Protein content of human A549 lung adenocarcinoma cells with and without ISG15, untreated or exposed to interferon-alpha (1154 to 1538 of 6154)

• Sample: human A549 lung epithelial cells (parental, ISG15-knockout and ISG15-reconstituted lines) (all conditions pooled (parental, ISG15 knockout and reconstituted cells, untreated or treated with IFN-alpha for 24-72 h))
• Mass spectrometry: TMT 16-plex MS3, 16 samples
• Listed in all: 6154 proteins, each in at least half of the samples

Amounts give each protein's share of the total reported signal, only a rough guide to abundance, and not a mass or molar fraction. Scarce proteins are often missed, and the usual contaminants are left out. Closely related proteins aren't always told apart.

• DNAJB11 – DnaJ homolog subfamily B member 11 [Q9UBS4] | 0.023%
• ZC3H4 – Zinc finger CCCH domain-containing protein 4 [Q9UPT8] | 0.023%
• MAGED2 – Melanoma-associated antigen D2 [Q9UNF1] | 0.023%
• SNX2 – Sorting nexin-2 [O60749] | 0.023%
• RANBP3 – Ran-binding protein 3 [Q9H6Z4] | 0.023%
• COX5B – Cytochrome c oxidase subunit 5B, mitochondrial [P10606] | 0.023%
• FERMT2 – Fermitin family homolog 2 [Q96AC1] | 0.023%
• FXR1 – RNA-binding protein FXR1 [P51114] | 0.023%
• DHX8 – ATP-dependent RNA helicase DHX8 [Q14562] | 0.023%
• POLR2B – DNA-directed RNA polymerase II subunit RPB2 [P30876] | 0.023%
• PNP – Purine nucleoside phosphorylase [P00491] | 0.023%
• GNAI2 – Guanine nucleotide-binding protein G(i) subunit alpha-2 [P04899] | 0.023%
• RPS24 – Small ribosomal subunit protein eS24 [P62847] | 0.023%
• DDX50 – ATP-dependent RNA helicase DDX50 [Q9BQ39] | 0.023%
• PPME1 – Protein phosphatase methylesterase 1 [Q9Y570] | 0.023%
• UBE2N – Ubiquitin-conjugating enzyme E2 N [P61088] | 0.023%
• SLC25A12 – Electrogenic aspartate/glutamate antiporter SLC25A12, mitochondrial [O75746] | 0.023%
• GNL2 – Nucleolar GTP-binding protein 2 [Q13823] | 0.023%
• RFC1 – Replication factor C subunit 1 [P35251] | 0.023%
• KIFC3 – Kinesin-like protein KIFC3 [Q9BVG8] | 0.023%
• NCOR2 – Nuclear receptor corepressor 2 [Q9Y618] | 0.023%
• LARP7 – La-related protein 7 [Q4G0J3] | 0.023%
• MCCC2 – Methylcrotonoyl-CoA carboxylase beta chain, mitochondrial [Q9HCC0] | 0.023%
• G3BP2 – Ras GTPase-activating protein-binding protein 2 [Q9UN86] | 0.023%
• CNDP2 – Cytosolic non-specific dipeptidase [Q96KP4] | 0.023%
• TBCA – Tubulin-specific chaperone A [O75347] | 0.023%
• NUP155 – Nuclear pore complex protein Nup155 [O75694] | 0.023%
• SKIC3 – Superkiller complex protein 3 [Q6PGP7] | 0.023%
• DCTN2 – Dynactin subunit 2 [Q13561] | 0.023%
• RPS14 – Small ribosomal subunit protein uS11 [P62263] | 0.023%
• PTPN1 – Tyrosine-protein phosphatase non-receptor type 1 [P18031] | 0.023%
• IFIT5 – Interferon-induced protein with tetratricopeptide repeats 5 [Q13325] | 0.023%
• ACOT13 – Acyl-coenzyme A thioesterase 13 [Q9NPJ3] | 0.023%
• MRPL17 – Large ribosomal subunit protein bL17m [Q9NRX2] | 0.022%
• NOC2L – Nucleolar complex protein 2 homolog [Q9Y3T9] | 0.022%
• EIF3F – Eukaryotic translation initiation factor 3 subunit F [O00303] | 0.022%
• TPM4 – Tropomyosin alpha-4 chain [P67936] | 0.022%
• PPAN – Suppressor of SWI4 1 homolog [Q9NQ55] | 0.022%
• LARP4 – La-related protein 4 [Q71RC2] | 0.022%
• CDC42BPB – Serine/threonine-protein kinase MRCK beta [Q9Y5S2] | 0.022%
• H1-5 – Histone H1.5 [P16401] | 0.022%
• MAGOHB – Protein mago nashi homolog 2 [Q96A72] | 0.022%
• IK – Protein Red [Q13123] | 0.022%
• GNPDA1 – Glucosamine-6-phosphate deaminase 1 [P46926] | 0.022%
• C1QBP – Complement component 1 Q subcomponent-binding protein, mitochondrial [Q07021] | 0.022%
• FNDC3A – Fibronectin type-III domain-containing protein 3A [Q9Y2H6] | 0.022%
• GRB2 – Growth factor receptor-bound protein 2 [P62993] | 0.022%
• CD38 – ADP-ribosyl cyclase/cyclic ADP-ribose hydrolase 1 [P28907] | 0.022%
• CHMP1B – Charged multivesicular body protein 1b [Q7LBR1] | 0.022%
• CPD – Carboxypeptidase D [O75976] | 0.022%
• PPID – Peptidyl-prolyl cis-trans isomerase D [Q08752] | 0.022%
• IPO7 – Importin-7 [O95373] | 0.022%
• CEP170 – Centrosomal protein of 170 kDa [Q5SW79] | 0.022%
• CPNE3 – Copine-3 [O75131] | 0.022%
• NT5C3A – Cytosolic 5'-nucleotidase 3A [Q9H0P0] | 0.022%
• MX2 – Interferon-induced GTP-binding protein Mx2 [P20592] | 0.022%
• EDF1 – Endothelial differentiation-related factor 1 [O60869] | 0.022%
• PDCD5 – Programmed cell death protein 5 [O14737] | 0.022%
• NUP50 – Nuclear pore complex protein Nup50 [Q9UKX7] | 0.022%
• EIF3J – Eukaryotic translation initiation factor 3 subunit J [O75822] | 0.022%
• MPDZ – Multiple PDZ domain protein [O75970] | 0.022%
• HIP1 – Huntingtin-interacting protein 1 [O00291] | 0.022%
• CUL2 – Cullin-2 [Q13617] | 0.022%
• CDC73 – Parafibromin [Q6P1J9] | 0.022%
• NUP54 – Nucleoporin p54 [Q7Z3B4] | 0.022%
• ZNFX1 – NFX1-type zinc finger-containing protein 1 [Q9P2E3] | 0.022%
• WDHD1 – WD repeat and HMG-box DNA-binding protein 1 [O75717] | 0.022%
• NAP1L1 – Nucleosome assembly protein 1-like 1 [P55209] | 0.022%
• PRPF31 – U4/U6 small nuclear ribonucleoprotein Prp31 [Q8WWY3] | 0.022%
• MACROH2A2 – Core histone macro-H2A.2 [Q9P0M6] | 0.022%
• STOM – Stomatin [P27105] | 0.022%
• YWHAB – 14-3-3 protein beta/alpha [P31946] | 0.022%
• SAMM50 – Sorting and assembly machinery component 50 homolog [Q9Y512] | 0.022%
• HDGFL2 – Hepatoma-derived growth factor-related protein 2 [Q7Z4V5] | 0.022%
• ARPC3 – Actin-related protein 2/3 complex subunit 3 [O15145] | 0.022%
• STAM – Signal transducing adapter molecule 1 [Q92783] | 0.022%
• EFHD2 – EF-hand domain-containing protein D2 [Q96C19] | 0.022%
• PLS1 – Plastin-1 [Q14651] | 0.022%
• POLR1G – DNA-directed RNA polymerase I subunit RPA34 [O15446] | 0.022%
• RBM8A – RNA-binding protein 8A [Q9Y5S9] | 0.022%
• NEK9 – Serine/threonine-protein kinase Nek9 [Q8TD19] | 0.021%
• CMTR1 – Cap-specific mRNA (nucleoside-2'-O-)-methyltransferase 1 [Q8N1G2] | 0.021%
• DAP3 – Small ribosomal subunit protein mS29 [P51398] | 0.021%
• DNAJC13 – DnaJ homolog subfamily C member 13 [O75165] | 0.021%
• IST1 – IST1 homolog [P53990] | 0.021%
• RAC1 – Ras-related C3 botulinum toxin substrate 1 [P63000] | 0.021%
• VWA8 – von Willebrand factor A domain-containing protein 8 [A3KMH1] | 0.021%
• SRSF4 – Serine/arginine-rich splicing factor 4 [Q08170] | 0.021%
• DDX41 – Probable ATP-dependent RNA helicase DDX41 [Q9UJV9] | 0.021%
• GNA13 – Guanine nucleotide-binding protein subunit alpha-13 [Q14344] | 0.021%
• ELAC2 – Zinc phosphodiesterase ELAC protein 2 [Q9BQ52] | 0.021%
• BTF3 – Transcription factor BTF3 [P20290] | 0.021%
• RPLP2 – Large ribosomal subunit protein P2 [P05387] | 0.021%
• CHERP – Calcium homeostasis endoplasmic reticulum protein [Q8IWX8] | 0.021%
• AHCYL2 – Adenosylhomocysteinase 3 [Q96HN2] | 0.021%
• PMPCB – Mitochondrial-processing peptidase subunit beta [O75439] | 0.021%
• CLUH – Clustered mitochondria protein homolog [O75153] | 0.021%
• ATP13A1 – Endoplasmic reticulum transmembrane helix translocase [Q9HD20] | 0.021%
• U2AF2 – Splicing factor U2AF 65 kDa subunit [P26368] | 0.021%
• CASK – Peripheral plasma membrane protein CASK [O14936] | 0.021%
• CAPZA2 – F-actin-capping protein subunit alpha-2 [P47755] | 0.021%
• PPA2 – Inorganic pyrophosphatase 2, mitochondrial [Q9H2U2] | 0.021%
• PTGES3 – Prostaglandin E synthase 3 [Q15185] | 0.021%
• CAPN2 – Calpain-2 catalytic subunit [P17655] | 0.021%
• EPS8 – Epidermal growth factor receptor kinase substrate 8 [Q12929] | 0.021%
• TMEM214 – Transmembrane protein 214 [Q6NUQ4] | 0.021%
• HNRNPH3 – Heterogeneous nuclear ribonucleoprotein H3 [P31942] | 0.021%
• NUDT5 – ADP-sugar pyrophosphatase [Q9UKK9] | 0.021%
• RDH11 – Retinol dehydrogenase 11 [Q8TC12] | 0.021%
• FEN1 – Flap endonuclease 1 [P39748] | 0.021%
• PSMD6 – 26S proteasome non-ATPase regulatory subunit 6 [Q15008] | 0.021%
• SHTN1 – Shootin-1 [A0MZ66] | 0.021%
• MRPS9 – Small ribosomal subunit protein uS9m [P82933] | 0.021%
• GSN – Gelsolin [P06396] | 0.021%
• CSRP1 – Cysteine and glycine-rich protein 1 [P21291] | 0.021%
• TACC2 – Transforming acidic coiled-coil-containing protein 2 [O95359] | 0.021%
• CD109 – CD109 antigen [Q6YHK3] | 0.021%
• PMM2 – Phosphomannomutase 2 [O15305] | 0.021%
• CAVIN2 – Caveolae-associated protein 2 [O95810] | 0.021%
• RBM12 – RNA-binding protein 12 [Q9NTZ6] | 0.021%
• SARS2 – Serine--tRNA ligase, mitochondrial [Q9NP81] | 0.021%
• KDM3B – Lysine-specific demethylase 3B [Q7LBC6] | 0.021%
• ZC3H14 – Zinc finger CCCH domain-containing protein 14 [Q6PJT7] | 0.021%
• APOL2 – Apolipoprotein L2 [Q9BQE5] | 0.021%
• BAIAP2 – BAR/IMD domain-containing adapter protein 2 [Q9UQB8] | 0.021%
• SHMT1 – Serine hydroxymethyltransferase, cytosolic [P34896] | 0.021%
• CDK11B – Cyclin-dependent kinase 11B [P21127] | 0.021%
• AGK – Acylglycerol kinase, mitochondrial [Q53H12] | 0.021%
• RCN2 – Reticulocalbin-2 [Q14257] | 0.021%
• PDAP1 – 28 kDa heat- and acid-stable phosphoprotein [Q13442] | 0.021%
• DDX39A – ATP-dependent RNA helicase DDX39A [O00148] | 0.021%
• CLMN – Calmin [Q96JQ2] | 0.021%
• TMX3 – Protein disulfide-isomerase TMX3 [Q96JJ7] | 0.021%
• DIS3 – Exosome complex exonuclease RRP44 [Q9Y2L1] | 0.021%
• NDUFV3 – NADH dehydrogenase [ubiquinone] flavoprotein 3, mitochondrial [P56181] | 0.021%
• TBL3 – Transducin beta-like protein 3 [Q12788] | 0.021%
• PSMD8 – 26S proteasome non-ATPase regulatory subunit 8 [P48556] | 0.021%
• XPOT – Exportin-T [O43592] | 0.021%
• DHX36 – ATP-dependent DNA/RNA helicase DHX36 [Q9H2U1] | 0.021%
• AKR1A1 – Aldo-keto reductase family 1 member A1 [P14550] | 0.021%
• ABCD3 – ATP-binding cassette sub-family D member 3 [P28288] | 0.021%
• MICU1 – Calcium uptake protein 1, mitochondrial [Q9BPX6] | 0.021%
• CNN2 – Calponin-2 [Q99439] | 0.021%
• ESD – S-formylglutathione hydrolase [P10768] | 0.021%
• TBCE – Tubulin-specific chaperone E [Q15813] | 0.021%
• SBDS – Ribosome maturation protein SBDS [Q9Y3A5] | 0.021%
• DBN1 – Drebrin [Q16643] | 0.021%
• NIPSNAP2 – Protein NipSnap homolog 2 [O75323] | 0.021%
• HMGB3 – High mobility group protein B3 [O15347] | 0.021%
• ZMPSTE24 – CAAX prenyl protease 1 homolog [O75844] | 0.021%
• SH3PXD2B – SH3 and PX domain-containing protein 2B [A1X283] | 0.021%
• RPL29 – Large ribosomal subunit protein eL29 [P47914] | 0.021%
• NUDT21 – Cleavage and polyadenylation specificity factor subunit 5 [O43809] | 0.021%
• STXBP3 – Syntaxin-binding protein 3 [O00186] | 0.02%
• NANS – N-acetylneuraminate-9-phosphate synthase [Q9NR45] | 0.02%
• RBBP6 – E3 ubiquitin-protein ligase RBBP6 [Q7Z6E9] | 0.02%
• SP100 – Nuclear autoantigen Sp-100 [P23497] | 0.02%
• LMAN1 – Protein ERGIC-53 [P49257] | 0.02%
• EIF3H – Eukaryotic translation initiation factor 3 subunit H [O15372] | 0.02%
• PXN – Paxillin [P49023] | 0.02%
• ALDH4A1 – Delta-1-pyrroline-5-carboxylate dehydrogenase, mitochondrial [P30038] | 0.02%
• DNAJC9 – DnaJ homolog subfamily C member 9 [Q8WXX5] | 0.02%
• ADSS2 – Adenylosuccinate synthetase isozyme 2 [P30520] | 0.02%
• CD63 – CD63 antigen [P08962] | 0.02%
• APEH – Acylamino-acid-releasing enzyme [P13798] | 0.02%
• PFDN5 – Prefoldin subunit 5 [Q99471] | 0.02%
• MYO5A – Unconventional myosin-Va [Q9Y4I1] | 0.02%
• CAPNS1 – Calpain small subunit 1 [P04632] | 0.02%
• FAM120A – Constitutive coactivator of PPAR-gamma-like protein 1 [Q9NZB2] | 0.02%
• NDUFB10 – NADH dehydrogenase [ubiquinone] 1 beta subcomplex subunit 10 [O96000] | 0.02%
• LRBA – Lipopolysaccharide-responsive and beige-like anchor protein [P50851] | 0.02%
• PC – Pyruvate carboxylase, mitochondrial [P11498] | 0.02%
• PSMB4 – Proteasome subunit beta type-4 [P28070] | 0.02%
• USP8 – Ubiquitin carboxyl-terminal hydrolase 8 [P40818] | 0.02%
• PALS2 – Protein PALS2 [Q9NZW5] | 0.02%
• VBP1 – Prefoldin subunit 3 [P61758] | 0.02%
• ISG15 – Ubiquitin-like protein ISG15 [P05161] | 0.02%
• RBM26 – RNA-binding protein 26 [Q5T8P6] | 0.02%
• COPS2 – COP9 signalosome complex subunit 2 [P61201] | 0.02%
• COA7 – Cytochrome c oxidase assembly factor 7 [Q96BR5] | 0.02%
• RPL11 – Large ribosomal subunit protein uL5 [P62913] | 0.02%
• SIPA1L3 – Signal-induced proliferation-associated 1-like protein 3 [O60292] | 0.02%
• GOLGA2 – Golgin subfamily A member 2 [Q08379] | 0.02%
• DNTTIP2 – Deoxynucleotidyltransferase terminal-interacting protein 2 [Q5QJE6] | 0.02%
• DDX47 – Probable ATP-dependent RNA helicase DDX47 [Q9H0S4] | 0.02%
• CLPTM1 – Putative lipid scramblase CLPTM1 [O96005] | 0.02%
• XPO5 – Exportin-5 [Q9HAV4] | 0.02%
• LYAR – Cell growth-regulating nucleolar protein [Q9NX58] | 0.02%
• CAMK2D – Calcium/calmodulin-dependent protein kinase type II subunit delta [Q13557] | 0.02%
• SDF4 – 45 kDa calcium-binding protein [Q9BRK5] | 0.02%
• KRI1 – Protein KRI1 homolog [Q8N9T8] | 0.02%
• DBI – Acyl-CoA-binding protein [P07108] | 0.02%
• TPD52L2 – Tumor protein D54 [O43399] | 0.02%
• DDX19B – ATP-dependent RNA helicase DDX19B [Q9UMR2] | 0.02%
• PSME3 – Proteasome activator complex subunit 3 [P61289] | 0.02%
• PFDN2 – Prefoldin subunit 2 [Q9UHV9] | 0.02%
• NDUFV2 – NADH dehydrogenase [ubiquinone] flavoprotein 2, mitochondrial [P19404] | 0.02%
• ELP1 – Elongator complex protein 1 [O95163] | 0.02%
• GBA1 – Lysosomal acid glucosylceramidase [P04062] | 0.02%
• GIGYF2 – GRB10-interacting GYF protein 2 [Q6Y7W6] | 0.02%
• ITSN2 – Intersectin-2 [Q9NZM3] | 0.02%
• COMT – Catechol O-methyltransferase [P21964] | 0.02%
• STAT2 – Signal transducer and activator of transcription 2 [P52630] | 0.02%
• TBL2 – Transducin beta-like protein 2 [Q9Y4P3] | 0.02%
• ZC3H11A – Zinc finger CCCH domain-containing protein 11A [O75152] | 0.02%
• MYO6 – Unconventional myosin-VI [Q9UM54] | 0.02%
• SEPTIN11 – Septin-11 [Q9NVA2] | 0.02%
• RRP1 – Ribosomal RNA processing protein 1 homolog A [P56182] | 0.02%
• NOL11 – Nucleolar protein 11 [Q9H8H0] | 0.02%
• YME1L1 – ATP-dependent zinc metalloprotease YME1L1 [Q96TA2] | 0.02%
• CRIP1 – Cysteine-rich protein 1 [P50238] | 0.02%
• MAVS – Mitochondrial antiviral-signaling protein [Q7Z434] | 0.02%
• ARHGAP1 – Rho GTPase-activating protein 1 [Q07960] | 0.02%
• NXF1 – Nuclear RNA export factor 1 [Q9UBU9] | 0.02%
• ATP1B1 – Sodium/potassium-transporting ATPase subunit beta-1 [P05026] | 0.02%
• SLC25A10 – Mitochondrial dicarboxylate carrier [Q9UBX3] | 0.02%
• DOCK10 – Dedicator of cytokinesis protein 10 [Q96BY6] | 0.019%
• SGTA – Small glutamine-rich tetratricopeptide repeat-containing protein alpha [O43765] | 0.019%
• RBM10 – RNA-binding protein 10 [P98175] | 0.019%
• POLRMT – DNA-directed RNA polymerase, mitochondrial [O00411] | 0.019%
• ATP6V1E1 – V-type proton ATPase subunit E 1 [P36543] | 0.019%
• STRN – Striatin [O43815] | 0.019%
• NOL8 – Nucleolar protein 8 [Q76FK4] | 0.019%
• CUX1 – Homeobox protein cut-like 1 [P39880] | 0.019%
• PARVA – Alpha-parvin [Q9NVD7] | 0.019%
• MRPS22 – Small ribosomal subunit protein mS22 [P82650] | 0.019%
• RPL19 – Large ribosomal subunit protein eL19 [P84098] | 0.019%
• ARF6 – ADP-ribosylation factor 6 [P62330] | 0.019%
• MTHFD2 – Bifunctional methylenetetrahydrofolate dehydrogenase/cyclohydrolase, mitochondrial [P13995] | 0.019%
• CALCOCO2 – Calcium-binding and coiled-coil domain-containing protein 2 [Q13137] | 0.019%
• HMGN1 – Non-histone chromosomal protein HMG-14 [P05114] | 0.019%
• DTYMK – Thymidylate kinase [P23919] | 0.019%
• KRR1 – KRR1 small subunit processome component homolog [Q13601] | 0.019%
• DDX10 – Probable ATP-dependent RNA helicase DDX10 [Q13206] | 0.019%
• RPS4Y1 – Small ribosomal subunit protein eS4, Y isoform 1 [P22090] | 0.019%
• CHMP4B – Charged multivesicular body protein 4b [Q9H444] | 0.019%
• TRRAP – Transformation/transcription domain-associated protein [Q9Y4A5] | 0.019%
• DNAJC11 – DnaJ homolog subfamily C member 11 [Q9NVH1] | 0.019%
• PSMB2 – Proteasome subunit beta type-2 [P49721] | 0.019%
• NDUFS2 – NADH dehydrogenase [ubiquinone] iron-sulfur protein 2, mitochondrial [O75306] | 0.019%
• ME1 – NADP-dependent malic enzyme [P48163] | 0.019%
• ERAP1 – Endoplasmic reticulum aminopeptidase 1 [Q9NZ08] | 0.019%
• RNH1 – Ribonuclease inhibitor [P13489] | 0.019%
• TTC1 – Tetratricopeptide repeat protein 1 [Q99614] | 0.019%
• SPTLC1 – Serine palmitoyltransferase 1 [O15269] | 0.019%
• BCL2L2 – Bcl-2-like protein 2 [Q92843] | 0.019%
• RAB2B – Ras-related protein Rab-2B [Q8WUD1] | 0.019%
• DBNL – Drebrin-like protein [Q9UJU6] | 0.019%
• HADH – Hydroxyacyl-coenzyme A dehydrogenase, mitochondrial [Q16836] | 0.019%
• AKAP9 – A-kinase anchor protein 9 [Q99996] | 0.019%
• CAT – Catalase [P04040] | 0.019%
• TBRG4 – FAST kinase domain-containing protein 4 [Q969Z0] | 0.019%
• ACADSB – Short/branched chain specific acyl-CoA dehydrogenase, mitochondrial [P45954] | 0.019%
• MSH3 – DNA mismatch repair protein Msh3 [P20585] | 0.019%
• TACO1 – Translational activator of cytochrome c oxidase 1 [Q9BSH4] | 0.019%
• DHX37 – Probable ATP-dependent RNA helicase DHX37 [Q8IY37] | 0.019%
• ARPC5 – Actin-related protein 2/3 complex subunit 5 [O15511] | 0.019%
• ACOX1 – Peroxisomal acyl-coenzyme A oxidase 1 [Q15067] | 0.019%
• NUP85 – Nuclear pore complex protein Nup85 [Q9BW27] | 0.019%
• ITGB4 – Integrin beta-4 [P16144] | 0.019%
• ECI2 – Enoyl-CoA delta isomerase 2 [O75521] | 0.019%
• PI4K2A – Phosphatidylinositol 4-kinase type 2-alpha [Q9BTU6] | 0.019%
• FKBP9 – Peptidyl-prolyl cis-trans isomerase FKBP9 [O95302] | 0.019%
• MBOAT7 – Membrane-bound acylglycerophosphatidylinositol O-acyltransferase MBOAT7 [Q96N66] | 0.019%
• TIMM44 – Mitochondrial import inner membrane translocase subunit TIM44 [O43615] | 0.019%
• RAB10 – Ras-related protein Rab-10 [P61026] | 0.019%
• CCDC124 – Coiled-coil domain-containing protein 124 [Q96CT7] | 0.019%
• ASNS – Asparagine synthetase [glutamine-hydrolyzing] [P08243] | 0.019%
• ABCC4 – ATP-binding cassette sub-family C member 4 [O15439] | 0.019%
• DNAJC10 – DnaJ homolog subfamily C member 10 [Q8IXB1] | 0.019%
• SRPRB – Signal recognition particle receptor subunit beta [Q9Y5M8] | 0.019%
• PPFIBP1 – Liprin-beta-1 [Q86W92] | 0.019%
• MYL6B – Myosin light chain 6B [P14649] | 0.019%
• CCDC86 – Coiled-coil domain-containing protein 86 [Q9H6F5] | 0.019%
• SEC23B – Protein transport protein Sec23B [Q15437] | 0.019%
• CSNK2B – Casein kinase II subunit beta [P67870] | 0.019%
• SNX5 – Sorting nexin-5 [Q9Y5X3] | 0.019%
• UTP6 – U3 small nucleolar RNA-associated protein 6 homolog [Q9NYH9] | 0.019%
• MRPL48 – Large ribosomal subunit protein mL48 [Q96GC5] | 0.019%
• OGT – UDP-N-acetylglucosamine--peptide N-acetylglucosaminyltransferase 110 kDa subunit [O15294] | 0.019%
• PCCA – Propionyl-CoA carboxylase alpha chain, mitochondrial [P05165] | 0.019%
• CDH1 – Cadherin-1 [P12830] | 0.019%
• TRMT6 – tRNA (adenine(58)-N(1))-methyltransferase non-catalytic subunit TRM6 [Q9UJA5] | 0.019%
• NSDHL – Sterol-4-alpha-carboxylate 3-dehydrogenase, decarboxylating [Q15738] | 0.019%
• PRKAR2A – cAMP-dependent protein kinase type II-alpha regulatory subunit [P13861] | 0.018%
• RALB – Ras-related protein Ral-B [P11234] | 0.018%
• ATP6V1B2 – V-type proton ATPase subunit B, brain isoform [P21281] | 0.018%
• CA12 – Carbonic anhydrase 12 [O43570] | 0.018%
• CHMP2B – Charged multivesicular body protein 2b [Q9UQN3] | 0.018%
• NSUN5 – 28S rRNA (cytosine-C(5))-methyltransferase [Q96P11] | 0.018%
• PKP3 – Plakophilin-3 [Q9Y446] | 0.018%
• EPS15L1 – Epidermal growth factor receptor substrate 15-like 1 [Q9UBC2] | 0.018%
• LGALS3 – Galectin-3 [P17931] | 0.018%
• ASCC3 – Activating signal cointegrator 1 complex subunit 3 [Q8N3C0] | 0.018%
• GOLM1 – Golgi membrane protein 1 [Q8NBJ4] | 0.018%
• NUP160 – Nuclear pore complex protein Nup160 [Q12769] | 0.018%
• GTF2F2 – General transcription factor IIF subunit 2 [P13984] | 0.018%
• LAMP1 – Lysosome-associated membrane glycoprotein 1 [P11279] | 0.018%
• RPS27 – Small ribosomal subunit protein eS27 [P42677] | 0.018%
• SAR1B – Small COPII coat GTPase SAR1B [Q9Y6B6] | 0.018%
• GNB2 – Guanine nucleotide-binding protein G(I)/G(S)/G(T) subunit beta-2 [P62879] | 0.018%
• CPT2 – Carnitine O-palmitoyltransferase 2, mitochondrial [P23786] | 0.018%
• MRPS28 – Small ribosomal subunit protein bS1m [Q9Y2Q9] | 0.018%
• RPL22 – Large ribosomal subunit protein eL22 [P35268] | 0.018%
• SRSF3 – Serine/arginine-rich splicing factor 3 [P84103] | 0.018%
• NCAPD2 – Condensin complex subunit 1 [Q15021] | 0.018%
• IQGAP2 – Ras GTPase-activating-like protein IQGAP2 [Q13576] | 0.018%
• PSMD5 – 26S proteasome non-ATPase regulatory subunit 5 [Q16401] | 0.018%
• HMOX2 – Heme oxygenase 2 [P30519] | 0.018%
• THOC3 – THO complex subunit 3 [Q96J01] | 0.018%
• SUPV3L1 – ATP-dependent RNA helicase SUPV3L1, mitochondrial [Q8IYB8] | 0.018%
• PFDN1 – Prefoldin subunit 1 [O60925] | 0.018%
• RAB3GAP2 – Rab3 GTPase-activating protein non-catalytic subunit [Q9H2M9] | 0.018%
• EIF4G3 – Eukaryotic translation initiation factor 4 gamma 3 [O43432] | 0.018%
• CPSF2 – Cleavage and polyadenylation specificity factor subunit 2 [Q9P2I0] | 0.018%
• HIBADH – 3-hydroxyisobutyrate dehydrogenase, mitochondrial [P31937] | 0.018%
• SRSF2 – Serine/arginine-rich splicing factor 2 [Q01130] | 0.018%
• SMARCA2 – SWI/SNF-related matrix-associated actin-dependent regulator of chromatin subfamily A member 2 [P51531] | 0.018%
• MRPL45 – Large ribosomal subunit protein mL45 [Q9BRJ2] | 0.018%
• CYFIP2 – Cytoplasmic FMR1-interacting protein 2 [Q96F07] | 0.018%
• OSBP – Oxysterol-binding protein 1 [P22059] | 0.018%
• SEC16A – Protein transport protein Sec16A [O15027] | 0.018%
• NFS1 – Cysteine desulfurase [Q9Y697] | 0.018%
• VPS29 – Vacuolar protein sorting-associated protein 29 [Q9UBQ0] | 0.018%
• UBE2Z – Ubiquitin-conjugating enzyme E2 Z [Q9H832] | 0.018%
• NUTF2 – Nuclear transport factor 2 [P61970] | 0.018%
• CMPK1 – UMP-CMP kinase [P30085] | 0.018%
• CCDC6 – Coiled-coil domain-containing protein 6 [Q16204] | 0.018%
• DNAJC2 – DnaJ homolog subfamily C member 2 [Q99543] | 0.018%
• PRXL2A – Peroxiredoxin-like 2A [Q9BRX8] | 0.018%
• RAI1 – Retinoic acid-induced protein 1 [Q7Z5J4] | 0.018%
• PPP1R10 – Serine/threonine-protein phosphatase 1 regulatory subunit 10 [Q96QC0] | 0.018%
• NCAPH – Condensin complex subunit 2 [Q15003] | 0.018%
• ZYX – Zyxin [Q15942] | 0.018%
• UQCRFS1 – Cytochrome b-c1 complex subunit Rieske, mitochondrial [P47985] | 0.018%
• HAGH – Hydroxyacylglutathione hydrolase, mitochondrial [Q16775] | 0.018%
• SCARB2 – Lysosome membrane protein 2 [Q14108] | 0.018%
• RNMT – mRNA cap guanine-N(7) methyltransferase [O43148] | 0.018%
• AIMP2 – Aminoacyl tRNA synthase complex-interacting multifunctional protein 2 [Q13155] | 0.018%
• TPD52 – Tumor protein D52 [P55327] | 0.018%
• KIF11 – Kinesin-like protein KIF11 [P52732] | 0.018%
• ARHGAP35 – Rho GTPase-activating protein 35 [Q9NRY4] | 0.018%
• TXNDC12 – Thioredoxin domain-containing protein 12 [O95881] | 0.018%
• ALDH6A1 – Methylmalonate-semialdehyde/malonate-semialdehyde dehydrogenase [acylating], mitochondrial [Q02252] | 0.017%
• BCAT2 – Branched-chain-amino-acid aminotransferase, mitochondrial [O15382] | 0.017%
• NACA – Nascent polypeptide-associated complex subunit alpha, muscle-specific form [E9PAV3] | 0.017%
• ADD2 – Beta-adducin [P35612] | 0.017%
• DCAF1 – DDB1- and CUL4-associated factor 1 [Q9Y4B6] | 0.017%
• CORO1B – Coronin-1B [Q9BR76] | 0.017%
• ZC3H15 – Zinc finger CCCH domain-containing protein 15 [Q8WU90] | 0.017%
• FADS2 – Acyl-CoA 6-desaturase [O95864] | 0.017%
• RB1 – Retinoblastoma-associated protein [P06400] | 0.017%
• PON2 – Serum paraoxonase/arylesterase 2 [Q15165] | 0.017%
• PALLD – Palladin [Q8WX93] | 0.017%
• TMF1 – TATA element modulatory factor [P82094] | 0.017%
• RHEB – GTP-binding protein Rheb [Q15382] | 0.017%
• XPO7 – Exportin-7 [Q9UIA9] | 0.017%
• YBX1 – Y-box-binding protein 1 [P67809] | 0.017%
• PPIH – Peptidyl-prolyl cis-trans isomerase H [O43447] | 0.017%
• ECI1 – Enoyl-CoA delta isomerase 1, mitochondrial [P42126] | 0.017%
• TOMM5 – Mitochondrial import receptor subunit TOM5 homolog [Q8N4H5] | 0.017%
• IMPA1 – Inositol monophosphatase 1 [P29218] | 0.017%
• CHCHD4 – Mitochondrial intermembrane space import and assembly protein 40 [Q8N4Q1] | 0.017%
• POLD1 – DNA polymerase delta catalytic subunit [P28340] | 0.017%
• ABHD10 – Palmitoyl-protein thioesterase ABHD10, mitochondrial [Q9NUJ1] | 0.017%
• CSK – Tyrosine-protein kinase CSK [P41240] | 0.017%
• SUGP2 – SURP and G-patch domain-containing protein 2 [Q8IX01] | 0.017%
• CWF19L1 – CWF19-like protein 1 [Q69YN2] | 0.017%
• CBX1 – Chromobox protein homolog 1 [P83916] | 0.017%
• GLB1 – Beta-galactosidase [P16278] | 0.017%
• SPTLC2 – Serine palmitoyltransferase 2 [O15270] | 0.017%
• ZNF512 – Zinc finger protein 512 [Q96ME7] | 0.017%
• CAPG – Macrophage-capping protein [P40121] | 0.017%
• PYCR2 – Pyrroline-5-carboxylate reductase 2 [Q96C36] | 0.017%
• KPNA2 – Importin subunit alpha-1 [P52292] | 0.017%
• TIMM13 – Mitochondrial import inner membrane translocase subunit Tim13 [Q9Y5L4] | 0.017%
• NDUFV1 – NADH dehydrogenase [ubiquinone] flavoprotein 1, mitochondrial [P49821] | 0.017%
• ADK – Adenosine kinase [P55263] | 0.017%
• RPL38 – Large ribosomal subunit protein eL38 [P63173] | 0.017%
• NUP107 – Nuclear pore complex protein Nup107 [P57740] | 0.017%
• FAHD1 – Oxaloacetate tautomerase FAHD1, mitochondrial [Q6P587] | 0.017%
• EHD4 – EH domain-containing protein 4 [Q9H223] | 0.017%
• FYCO1 – FYVE and coiled-coil domain-containing protein 1 [Q9BQS8] | 0.017%
• SYAP1 – Synapse-associated protein 1 [Q96A49] | 0.017%
• PRKAR1A – cAMP-dependent protein kinase type I-alpha regulatory subunit [P10644] | 0.017%